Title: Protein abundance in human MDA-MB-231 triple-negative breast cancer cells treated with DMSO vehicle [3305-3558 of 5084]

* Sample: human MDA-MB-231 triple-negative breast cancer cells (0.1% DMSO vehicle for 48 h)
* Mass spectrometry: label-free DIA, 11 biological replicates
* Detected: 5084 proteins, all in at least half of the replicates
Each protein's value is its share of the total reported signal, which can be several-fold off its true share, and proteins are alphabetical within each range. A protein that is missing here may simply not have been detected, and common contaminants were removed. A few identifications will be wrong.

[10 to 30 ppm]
ABHD14B (Putative protein-lysine deacylase ABHD14B); ABR (Active breakpoint cluster region-related protein); ACSS2 (Acetyl-coenzyme A synthetase, cytoplasmic); ADO (2-aminoethanethiol dioxygenase); AFG2B (ATPase family gene 2 protein homolog B); ALG2 (Alpha-1,3/1,6-mannosyltransferase ALG2); ANAPC2 (Anaphase-promoting complex subunit 2); ANK2 (Ankyrin-2); ANKRD17 (Ankyrin repeat domain-containing protein 17); ANKZF1 (tRNA endonuclease ANKZF1); ANO10 (Anoctamin-10); ANTXR2 (Anthrax toxin receptor 2); APOOL (MICOS complex subunit MIC27); APP (Amyloid-beta precursor protein); ARID1A (AT-rich interactive domain-containing protein 1A); ARIH1 (E3 ubiquitin-protein ligase ARIH1); ARPC5 (Actin-related protein 2/3 complex subunit 5); ARSA (Arylsulfatase A); ARSB (Arylsulfatase B); ASAH1 (Acid ceramidase); ASCC1 (Activating signal cointegrator 1 complex subunit 1); BDH2 (Dehydrogenase/reductase SDR family member 6); C2orf49 (Ashwin); CAMK2G (Calcium/calmodulin-dependent protein kinase type II subunit gamma); CAP2 (Adenylyl cyclase-associated protein 2).
CBS (Cystathionine beta-synthase); CCDC134 (Coiled-coil domain-containing protein 134); CCDC22 (Coiled-coil domain-containing protein 22); CCDC25 (Coiled-coil domain-containing protein 25); CCNY (Cyclin-Y); CD9 (CD9 antigen); CDC40 (Pre-mRNA-processing factor 17); CDC42BPB (Serine/threonine-protein kinase MRCK beta); CDC42EP4 (Cdc42 effector protein 4); CDYL (Chromodomain Y-like protein); CENPB (Major centromere autoantigen B); CIP2A (Protein CIP2A); CLCN3 (H(+)/Cl(-) exchange transporter 3); CLN6 (Ceroid-lipofuscinosis neuronal protein 6); CNOT6L (CCR4-NOT transcription complex subunit 6-like); COA7 (Cytochrome c oxidase assembly factor 7); COL1A1 (Collagen alpha-1(I) chain); CPS1 (Carbamoyl-phosphate synthase [ammonia], mitochondrial); CRELD1 (Protein disulfide isomerase CRELD1); CRLF3 (Cytokine receptor-like factor 3); CUL5 (Cullin-5); DAB2 (Disabled homolog 2); DAP (Death-associated protein 1); DAPK3 (Death-associated protein kinase 3); DAXX (Death domain-associated protein 6).
DCP1A (mRNA-decapping enzyme 1A); DDX10 (Probable ATP-dependent RNA helicase DDX10); DDX52 (Probable ATP-dependent RNA helicase DDX52); DDX54 (ATP-dependent RNA helicase DDX54); DENND10P1/DENND10 (Putative DENN domain-containing protein 10 B); DFFA (DNA fragmentation factor subunit alpha); DHFR (Dihydrofolate reductase); DHX33 (ATP-dependent RNA helicase DHX33); DIAPH3 (Protein diaphanous homolog 3); DIP2A (Disco-interacting protein 2 homolog A); DMAP1 (DNA methyltransferase 1-associated protein 1); DNMBP (Dynamin-binding protein); DOCK10 (Dedicator of cytokinesis protein 10); DST (Dystonin); DUS3L (tRNA-dihydrouridine(47) synthase [NAD(P)(+)]-like); EARS2 (Nondiscriminating glutamyl-tRNA synthetase EARS2, mitochondrial); EHMT1 (Histone-lysine N-methyltransferase EHMT1); EIF4E2 (Eukaryotic translation initiation factor 4E type 2); EML2 (Echinoderm microtubule-associated protein-like 2); EML3 (Echinoderm microtubule-associated protein-like 3); ENDOG (Endonuclease G, mitochondrial); ENOPH1 (Enolase-phosphatase E1); ENSA (Alpha-endosulfine); EPN2 (Epsin-2); ERCC6L (DNA excision repair protein ERCC-6-like).
EXOC8 (Exocyst complex component 8); EXOSC7 (Exosome complex component RRP42); FAM83H (Protein FAM83H); FANCI (Fanconi anemia group I protein); FCHO2 (F-BAR domain only protein 2); FERMT1 (Fermitin family homolog 1); FMNL2 (Formin-like protein 2); FSTL1 (Follistatin-related protein 1); FYCO1 (FYVE and coiled-coil domain-containing protein 1); GALNT1 (Polypeptide N-acetylgalactosaminyltransferase 1); GLMN (Glomulin); GM2A (Ganglioside GM2 activator); GOLGA2 (Golgin subfamily A member 2); GOSR2 (Golgi SNAP receptor complex member 2); GRK2 (Beta-adrenergic receptor kinase 1); GTF2E1 (General transcription factor IIE subunit 1); GUK1 (Guanylate kinase); H2BC26 (Histone H2B type 3-B); HDAC3 (Histone deacetylase 3); HMGN1 (Non-histone chromosomal protein HMG-14); HMGN2 (Non-histone chromosomal protein HMG-17); HOOK3 (Protein Hook homolog 3); HSPA6 (Heat shock 70 kDa protein 6); HSPG2 (Basement membrane-specific heparan sulfate proteoglycan core protein); HTRA1 (Serine protease HTRA1).
IFI35 (Interferon-induced 35 kDa protein); INTS11 (Integrator complex subunit 11); INTS6 (Integrator complex subunit 6); IPO8 (Importin-8); IRGQ (Immunity-related GTPase family Q protein); ISOC2 (Isochorismatase domain-containing protein 2); KATNA1 (Katanin p60 ATPase-containing subunit A1); KCNMA1 (Calcium-activated potassium channel subunit alpha-1); KCTD12 (BTB/POZ domain-containing protein KCTD12); KIAA1143 (Uncharacterized protein KIAA1143); L3HYPDH (Trans-3-hydroxy-L-proline dehydratase); LDB2 (LIM domain-binding protein 2); LOXL2 (Lysyl oxidase homolog 2); LPCAT4 (Lysophospholipid acyltransferase LPCAT4); LSM14B (Protein LSM14 homolog B); LTN1 (E3 ubiquitin-protein ligase listerin); LZIC (Protein LZIC); MAN2A1 (Alpha-mannosidase 2); MAP4K4 (Mitogen-activated protein kinase kinase kinase kinase 4); MAPK3 (Mitogen-activated protein kinase 3); MBD3 (Methyl-CpG-binding domain protein 3); MCM3AP (Germinal-center associated nuclear protein); MET (Hepatocyte growth factor receptor); METAP2 (Methionine aminopeptidase 2); METTL26 (Methyltransferase-like 26).
MICAL1 ([F-actin]-monooxygenase MICAL1); MINDY3 (Ubiquitin carboxyl-terminal hydrolase MINDY-3); MMAB (Corrinoid adenosyltransferase MMAB); MMP2 (72 kDa type IV collagenase); MRPL44 (Large ribosomal subunit protein mL44); MRPL51 (Large ribosomal subunit protein mL51); MRPS14 (Small ribosomal subunit protein uS14m); MRPS21 (Small ribosomal subunit protein bS21m); MSI2 (RNA-binding protein Musashi homolog 2); MSMO1 (Methylsterol monooxygenase 1); MT-ND5 (NADH-ubiquinone oxidoreductase chain 5); MTIF2 (Translation initiation factor IF-2, mitochondrial); MTPAP (Poly(A) RNA polymerase, mitochondrial); MYO18A (Unconventional myosin-XVIIIa); NAA20 (N-alpha-acetyltransferase 20); NAV1 (Neuron navigator 1); NCOA5 (Nuclear receptor coactivator 5); NEU1 (Sialidase-1); NHERF2 (Na(+)/H(+) exchange regulatory cofactor NHE-RF2); NRF1 (Nuclear respiratory factor 1); NUP188 (Nucleoporin NUP188); OCC1 (Overexpressed in colon carcinoma 1 protein); ORC5 (Origin recognition complex subunit 5); OS9 (Protein OS-9); PARD3 (Partitioning defective 3 homolog).
PDK1 ([Pyruvate dehydrogenase (acetyl-transferring)] kinase isozyme 1, mitochondrial); PFDN4 (Prefoldin subunit 4); PHKB (Phosphorylase b kinase regulatory subunit beta); PHPT1 (14 kDa phosphohistidine phosphatase); PIK3R4 (Phosphoinositide 3-kinase regulatory subunit 4); PKP3 (Plakophilin-3); PLA2G15 (Lysosomal phospholipase A and acyltransferase); POGLUT2 (Protein O-glucosyltransferase 2); PPM1B (Protein phosphatase 1B); PPOX (Protoporphyrinogen oxidase); PPP1R10 (Serine/threonine-protein phosphatase 1 regulatory subunit 10); PPP1R8 (Nuclear inhibitor of protein phosphatase 1); PPP1R9B (Neurabin-2); PPP2R5E (Serine/threonine-protein phosphatase 2A 56 kDa regulatory subunit epsilon isoform); PPP4R3A (Serine/threonine-protein phosphatase 4 regulatory subunit 3A); PPP4R3B (Serine/threonine-protein phosphatase 4 regulatory subunit 3B); PPP6R1 (Serine/threonine-protein phosphatase 6 regulatory subunit 1); PRPSAP2 (Phosphoribosyl pyrophosphate synthase-associated protein 2); PTGES (Prostaglandin E synthase); PTP4A1 (Protein tyrosine phosphatase type IVA 1); PYCR3 (Pyrroline-5-carboxylate reductase 3); RAB31 (Ras-related protein Rab-31); RAD21 (Double-strand-break repair protein rad21 homolog); RAMAC (RNA guanine-N7 methyltransferase activating subunit); RBM15 (RNA-binding protein 15).
RBM34 (RNA-binding protein 34); RBM7 (RNA-binding protein 7); RDH13 (Retinol dehydrogenase 13); REEP4 (Receptor expression-enhancing protein 4); RETREG3 (Reticulophagy regulator 3); RGS10 (Regulator of G-protein signaling 10); RNASEH2A (Ribonuclease H2 subunit A); RNF114 (E3 ubiquitin-protein ligase RNF114); RNF126 (E3 ubiquitin-protein ligase RNF126); RNF40 (E3 ubiquitin-protein ligase BRE1B); RPS6KA4 (Ribosomal protein S6 kinase alpha-4); RRP7A (Ribosomal RNA-processing protein 7 homolog A); RUNX1 (Runt-related transcription factor 1); RXRA (Retinoic acid receptor RXR-alpha); SDC1 (Syndecan-1); SFSWAP (Splicing factor, suppressor of white-apricot homolog); SLC35F6 (Solute carrier family 35 member F6); SLC4A1AP (Kanadaptin); SLFN11 (Schlafen family member 11); SMYD5 (Protein-lysine N-trimethyltransferase SMYD5); SNCA (Alpha-synuclein); SNX4 (Sorting nexin-4); SORL1 (Sortilin-related receptor); SORT1 (Sortilin); SPPL2A (Signal peptide peptidase-like 2A).
STAMBP (STAM-binding protein); STK3 (Serine/threonine-protein kinase 3); STK38 (Serine/threonine-protein kinase 38); STK39 (STE20/SPS1-related proline-alanine-rich protein kinase); SVIL (Supervillin); SZRD1 (SUZ RNA-binding domain-containing); TAB1 (TGF-beta-activated kinase 1 and MAP3K7-binding protein 1); TACO1 (Translational activator of cytochrome c oxidase 1); TAMM41 (Phosphatidate cytidylyltransferase, mitochondrial); TAOK1 (Serine/threonine-protein kinase TAO1); TBC1D5 (TBC1 domain family member 5); TEAD1 (Transcriptional enhancer factor TEF-1); TERF2IP (Telomeric repeat-binding factor 2-interacting protein 1); TFCP2 (Alpha-globin transcription factor CP2); TFIP11 (Tuftelin-interacting protein 11); THYN1 (Thymocyte nuclear protein 1); TIMM21 (Mitochondrial import inner membrane translocase subunit Tim21); TKFC (Triokinase/FMN cyclase); TMEM245 (Transmembrane protein 245); TMEM30A (Cell cycle control protein 50A); TMEM63A (Mechanosensitive cation channel TMEM63A); TMEM65 (Transmembrane protein 65); TOM1L1 (TOM1-like protein 1); TPM2 (Tropomyosin beta chain); TRIM47 (E3 ubiquitin-protein ligase TRIM47).
TRIM58 (E3 ubiquitin-protein ligase TRIM58); TRMT1L (tRNA (guanine(27)-N(2))-dimethyltransferase); TSEN34 (tRNA-splicing endonuclease subunit Sen34); TTC9C (Tetratricopeptide repeat protein 9C); TXNDC15 (Thioredoxin domain-containing protein 15); TXNIP (Thioredoxin-interacting protein); UBE2L6 (Ubiquitin/ISG15-conjugating enzyme E2 L6); UBR7 (Putative E3 ubiquitin-protein ligase UBR7); UNC119B (Protein unc-119 homolog B); UPP1 (Uridine phosphorylase 1); URB1 (Nucleolar pre-ribosomal-associated protein 1); USP8 (Ubiquitin carboxyl-terminal hydrolase 8); VAC14 (Protein VAC14 homolog); VPS18 (Vacuolar protein sorting-associated protein 18 homolog); VPS26B (Vacuolar protein sorting-associated protein 26B); VPS51 (Vacuolar protein sorting-associated protein 51 homolog); WASF2 (Actin-binding protein WASF2); WASHC3 (WASH complex subunit 3); WDFY1 (WD repeat and FYVE domain-containing protein 1); WDFY2 (WD repeat and FYVE domain-containing protein 2); WDR4 (tRNA (guanine-N(7)-)-methyltransferase non-catalytic subunit WDR4); WDR70 (WD repeat-containing protein 70); XRCC4 (DNA repair protein XRCC4); XRN1 (5'-3' exoribonuclease 1); XXYLT1 (Xyloside xylosyltransferase 1).
ZC3H4 (Zinc finger CCCH domain-containing protein 4); ZMYM4 (Zinc finger MYM-type protein 4); ZNF20 (Zinc finger protein 20); ZNF428 (Zinc finger protein 428).